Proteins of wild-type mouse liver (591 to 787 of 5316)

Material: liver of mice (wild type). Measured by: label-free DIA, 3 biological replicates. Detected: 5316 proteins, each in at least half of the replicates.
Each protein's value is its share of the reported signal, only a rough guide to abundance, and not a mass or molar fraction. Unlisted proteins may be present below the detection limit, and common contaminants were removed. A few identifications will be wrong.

| symbol | name | amount (ppm) |
| --- | --- | --- |
| Lactb | Serine beta-lactamase-like protein LACTB, mitochondrial | 350 |
| Lrpprc | Leucine-rich PPR motif-containing protein, mitochondrial | 350 |
| Ddx3y | ATP-dependent RNA helicase DDX3Y | 350 |
| Cyb5b | Cytochrome b5 type B | 350 |
| Tpt1 | Translationally-controlled tumor protein | 350 |
| Fga | Fibrinogen alpha chain | 340 |
| Pabpc1 | Polyadenylate-binding protein 1 | 340 |
| Ppif | Peptidyl-prolyl cis-trans isomerase F, mitochondrial | 340 |
| Eci2 | Enoyl-CoA delta isomerase 2 | 340 |
| Cpt2 | Carnitine O-palmitoyltransferase 2, mitochondrial | 340 |
| Sec31a | Protein transport protein Sec31A | 340 |
| Ap2b1 | AP-2 complex subunit beta | 340 |
| Amt | Aminomethyltransferase, mitochondrial | 340 |
| H6pd | GDH/6PGL endoplasmic bifunctional protein | 340 |
| Ces1c | Carboxylesterase 1C | 340 |
| Arhgdia | Rho GDP-dissociation inhibitor 1 | 340 |
| Gamt | Guanidinoacetate N-methyltransferase | 340 |
| Sirt5 | NAD-dependent protein deacylase sirtuin-5, mitochondrial | 340 |
| Slc25a20 | Mitochondrial carnitine/acylcarnitine carrier protein | 340 |
| Atp5po | ATP synthase peripheral stalk subunit OSCP, mitochondrial | 340 |
| Psma7 | Proteasome subunit alpha type-7 | 340 |
| Shpk | Sedoheptulokinase | 340 |
| Immt | MICOS complex subunit Mic60 | 340 |
| Psmd11 | 26S proteasome non-ATPase regulatory subunit 11 | 330 |
| Nadk2 | NAD kinase 2, mitochondrial | 330 |
| Pm20d1 | N-fatty-acyl-amino acid synthase/hydrolase PM20D1 | 330 |
| Rps10 | Small ribosomal subunit protein eS10 | 330 |
| Ddx39b | Spliceosome RNA helicase Ddx39b | 330 |
| Mpdu1 | Mannose-P-dolichol utilization defect 1 protein | 330 |
| Erp44 | Endoplasmic reticulum resident protein 44 | 330 |
| Sec11a | Signal peptidase complex catalytic subunit SEC11A | 330 |
| Psmb1 | Proteasome subunit beta type-1 | 330 |
| Actbl2 | Beta-actin-like protein 2 | 330 |
| Tmed10 | Transmembrane emp24 domain-containing protein 10 | 320 |
| Rps9 | Small ribosomal subunit protein uS4 | 320 |
| Fech | Ferrochelatase, mitochondrial | 320 |
| Pdia4 | Protein disulfide-isomerase A4 | 320 |
| Bckdha | 2-oxoisovalerate dehydrogenase subunit alpha, mitochondrial | 320 |
| Ptgr3 | Prostaglandin reductase-3 | 320 |
| Copb1 | Coatomer subunit beta | 320 |
| Arpc4 | Actin-related protein 2/3 complex subunit 4 | 320 |
| Vapb | Vesicle-associated membrane protein-associated protein B | 320 |
| Pex11a | Peroxisomal membrane protein 11A | 320 |
| Actr3 | Actin-related protein 3 | 320 |
| Pa2g4 | Proliferation-associated protein 2G4 | 320 |
| Slc25a1 | Tricarboxylate transport protein, mitochondrial | 310 |
| Cfl1 | Cofilin-1 | 310 |
| Acad10 | Acyl-CoA dehydrogenase family member 10 | 310 |
| Cyp2c40 | Cytochrome P450 2C40 | 310 |
| Atp2a2 | Sarcoplasmic/endoplasmic reticulum calcium ATPase 2 | 310 |
| Abhd14b | Putative protein-lysine deacylase ABHD14B | 310 |
| Thrsp | Thyroid hormone-inducible hepatic protein | 310 |
| Rpl13a | Large ribosomal subunit protein uL13 | 310 |
| Rpl13 | Large ribosomal subunit protein eL13 | 310 |
| Pdia5 | Protein disulfide-isomerase A5 | 310 |
| Ociad1 | OCIA domain-containing protein 1 | 310 |
| Rpl18a | Large ribosomal subunit protein eL20 | 310 |
| Rpl15 | Large ribosomal subunit protein eL15 | 310 |
| Vdac3 | Non-selective voltage-gated ion channel VDAC3 | 310 |
| Cers2 | Ceramide synthase 2 | 310 |
| Nars1 | Asparagine--tRNA ligase, cytoplasmic | 310 |
| Snrnp70 | U1 small nuclear ribonucleoprotein 70 kDa | 300 |
| Dbi | Acyl-CoA-binding protein | 300 |
| Arpc3 | Actin-related protein 2/3 complex subunit 3 | 300 |
| Pcbp1 | Poly(rC)-binding protein 1 | 300 |
| Hsd3b5 | NADPH-dependent 3-keto-steroid reductase Hsd3b5 | 300 |
| Nipsnap3b | Protein NipSnap homolog 3B | 300 |
| Tgm2 | Protein-glutamine gamma-glutamyltransferase 2 | 300 |
| Hnrnpk | Heterogeneous nuclear ribonucleoprotein K | 300 |
| Taldo1 | Transaldolase | 300 |
| Lap3 | Cytosol aminopeptidase | 300 |
| Isg15 | Ubiquitin-like protein ISG15 | 300 |
| Cnpy2 | Protein canopy homolog 2 | 300 |
| Gpx4 | Phospholipid hydroperoxide glutathione peroxidase GPX4 | 300 |
| Capzb | F-actin-capping protein subunit beta | 300 |
| Vps35 | Vacuolar protein sorting-associated protein 35 | 290 |
| Mogs | Mannosyl-oligosaccharide glucosidase | 290 |
| Rps19 | Small ribosomal subunit protein eS19 | 290 |
| Fgb | Fibrinogen beta chain | 290 |
| Adgrg4 | Adhesion G-protein coupled receptor G4 | 290 |
| Ppp2r1a | Serine/threonine-protein phosphatase 2A 65 kDa regulatory subunit A alpha isoform | 290 |
| Abcb11 | Bile salt export pump | 290 |
| Echdc2 | Enoyl-CoA hydratase domain-containing protein 2, mitochondrial | 290 |
| Ca14 | Carbonic anhydrase 14 | 290 |
| Galk1 | Galactokinase | 290 |
| Gstm6 | Glutathione S-transferase Mu 6 | 290 |
| Rpl27 | Large ribosomal subunit protein eL27 | 290 |
| Hnrnpm | Heterogeneous nuclear ribonucleoprotein M | 290 |
| Arhgap39 | Rho GTPase-activating protein 39 | 290 |
| Mavs | Mitochondrial antiviral-signaling protein | 290 |
| Psme2 | Proteasome activator complex subunit 2 | 290 |
| Kng1 | Kininogen-1 | 290 |
| Lgals9 | Galectin-9 | 290 |
| Slc22a1 | Solute carrier family 22 member 1 | 290 |
| Cyp4a12a | Cytochrome P450 4A12A | 290 |
| Prodh2 | Hydroxyproline dehydrogenase | 280 |
| Cdc42 | Cell division control protein 42 homolog | 280 |
| Cyp4a14 | Cytochrome P450 4A14 | 280 |
| Cmas | N-acylneuraminate cytidylyltransferase | 280 |
| Vdac2 | Non-selective voltage-gated ion channel VDAC2 | 280 |
| Gls2 | Glutaminase liver isoform, mitochondrial | 280 |
| Ppat | Amidophosphoribosyltransferase | 280 |
| Ttr | Transthyretin | 280 |
| Dock1 | Dedicator of cytokinesis protein 1 | 280 |
| Hibch | 3-hydroxyisobutyryl-CoA hydrolase, mitochondrial | 280 |
| Rab33b | Ras-related protein Rab-33B | 280 |
| Psmd3 | 26S proteasome non-ATPase regulatory subunit 3 | 280 |
| Dlst | Dihydrolipoyllysine-residue succinyltransferase component of 2-oxoglutarate dehydrogenase complex, mitochondrial | 280 |
| Slc10a1 | Hepatic sodium/bile acid cotransporter | 280 |
| Aars1 | Alanine--tRNA ligase, cytoplasmic | 280 |
| Retsat | All-trans-retinol 13,14-reductase | 280 |
| Nit1 | Deaminated glutathione amidase | 280 |
| Ndufa10 | NADH dehydrogenase [ubiquinone] 1 alpha subcomplex subunit 10, mitochondrial | 280 |
| Acp1 | Low molecular weight phosphotyrosine protein phosphatase | 280 |
| Ssb | Lupus La protein homolog | 280 |
| Ppp4r4 | Serine/threonine-protein phosphatase 4 regulatory subunit 4 | 270 |
| Adi1 | Acireductone dioxygenase | 270 |
| Cct6a | T-complex protein 1 subunit zeta | 270 |
| Kpnb1 | Importin subunit beta-1 | 270 |
| Vcl | Vinculin | 270 |
| Tufm | Elongation factor Tu, mitochondrial | 270 |
| Aldh5a1 | Succinate-semialdehyde dehydrogenase, mitochondrial | 270 |
| Ctsb | Cathepsin B | 270 |
| Ndufa12 | NADH dehydrogenase [ubiquinone] 1 alpha subcomplex subunit 12 | 270 |
| Usp14 | Ubiquitin carboxyl-terminal hydrolase 14 | 270 |
| Tm9sf2 | Transmembrane 9 superfamily member 2 | 270 |
| Nsfl1c | NSFL1 cofactor p47 | 270 |
| Ugt1a9 | UDP-glucuronosyltransferase 1A9 | 270 |
| Ca5a | Carbonic anhydrase 5A, mitochondrial | 270 |
| Timm13 | Mitochondrial import inner membrane translocase subunit Tim13 | 270 |
| Rdh11 | Retinol dehydrogenase 11 | 270 |
| Aldoa | Fructose-bisphosphate aldolase A | 270 |
| Ppp1cb | Serine/threonine-protein phosphatase PP1-beta catalytic subunit | 270 |
| Ap2m1 | AP-2 complex subunit mu | 270 |
| Dars1 | Aspartate--tRNA ligase, cytoplasmic | 270 |
| Papss2 | Bifunctional 3'-phosphoadenosine 5'-phosphosulfate synthase 2 | 270 |
| Usp5 | Ubiquitin carboxyl-terminal hydrolase 5 | 260 |
| Dnpep | Aspartyl aminopeptidase | 260 |
| Vat1 | Synaptic vesicle membrane protein VAT-1 homolog | 260 |
| Stat1 | Signal transducer and activator of transcription 1 | 260 |
| Gpt2 | Alanine aminotransferase 2 | 260 |
| Xylb | Xylulose kinase | 260 |
| Pmpcb | Mitochondrial-processing peptidase subunit beta | 260 |
| Lta4h | Leukotriene A-4 hydrolase | 260 |
| Kyat1 | Kynurenine--oxoglutarate transaminase 1 | 260 |
| Pter | N-acetyltaurine hydrolase | 260 |
| Vwa8 | von Willebrand factor A domain-containing protein 8 | 260 |
| Hsd17b2 | Estradiol 17-beta-dehydrogenase 2 | 260 |
| Cpox | Oxygen-dependent coproporphyrinogen-III oxidase, mitochondrial | 260 |
| Tdo2 | Tryptophan 2,3-dioxygenase | 260 |
| Cnn3 | Calponin-3 | 260 |
| Gc | Vitamin D-binding protein | 260 |
| Cyp2c23 | Cytochrome P450 2C44 | 260 |
| Tapbp | Tapasin | 260 |
| Slco1a1 | Solute carrier organic anion transporter family member 1A1 | 260 |
| Mecr | Enoyl-[acyl-carrier-protein] reductase, mitochondrial | 260 |
| Tcp1 | T-complex protein 1 subunit alpha | 260 |
| Tpp2 | Tripeptidyl-peptidase 2 | 260 |
| Iah1 | Isoamyl acetate-hydrolyzing esterase 1 homolog | 260 |
| Rpl6 | Large ribosomal subunit protein eL6 | 260 |
| Anxa7 | Annexin A7 | 260 |
| Sds | L-serine dehydratase/L-threonine deaminase | 260 |
| Chchd3 | MICOS complex subunit Mic19 | 260 |
| Rab14 | Ras-related protein Rab-14 | 260 |
| Mvp | Major vault protein | 260 |
| Csnk2a1 | Casein kinase II subunit alpha | 250 |
| Hacd3 | Very-long-chain (3R)-3-hydroxyacyl-CoA dehydratase 3 | 250 |
| Ndufa13 | NADH dehydrogenase [ubiquinone] 1 alpha subcomplex subunit 13 | 250 |
| Rab2a | Ras-related protein Rab-2A | 250 |
| Lpcat3 | Lysophospholipid acyltransferase 5 | 250 |
| Cbs | Cystathionine beta-synthase | 250 |
| G3bp2 | Ras GTPase-activating protein-binding protein 2 | 250 |
| Isoc1 | Isochorismatase domain-containing protein 1 | 250 |
| Ahcyl1 | S-adenosylhomocysteine hydrolase-like protein 1 | 250 |
| Gpt | Alanine aminotransferase 1 | 250 |
| Ctnnd1 | Catenin delta-1 | 250 |
| Gcat | 2-amino-3-ketobutyrate coenzyme A ligase, mitochondrial | 250 |
| Rpl36 | Large ribosomal subunit protein eL36 | 250 |
| Entpd5 | Ectonucleoside triphosphate diphosphohydrolase 5 | 250 |
| Bpnt1 | 3'(2'),5'-bisphosphate nucleotidase 1 | 250 |
| Eif4a2 | Eukaryotic initiation factor 4A-II | 250 |
| Ddb1 | DNA damage-binding protein 1 | 250 |
| Actr2 | Actin-related protein 2 | 250 |
| Psma2 | Proteasome subunit alpha type-2 | 250 |
| Scarb2 | Lysosome membrane protein 2 | 250 |
| Stoml2 | Stomatin-like protein 2, mitochondrial | 240 |
| Afmid | Kynurenine formamidase | 240 |
| Ddah1 | N(G),N(G)-dimethylarginine dimethylaminohydrolase 1 | 240 |
| Rpl22 | Large ribosomal subunit protein eL22 | 240 |
| Rtn4ip1 | NAD(P)H oxidoreductase RTN4IP1, mitochondrial | 240 |
| Nans | N-acetylneuraminate-9-phosphate synthase | 240 |
| Hnrnpa1 | Heterogeneous nuclear ribonucleoprotein A1 | 240 |
| Asah1 | Acid ceramidase | 240 |
| Slirp | SRA stem-loop-interacting RNA-binding protein, mitochondrial | 240 |
| Psmc1 | 26S proteasome regulatory subunit 4 | 240 |
| Sfxn1 | Sideroflexin-1 | 240 |
| Rhoa | Transforming protein RhoA | 240 |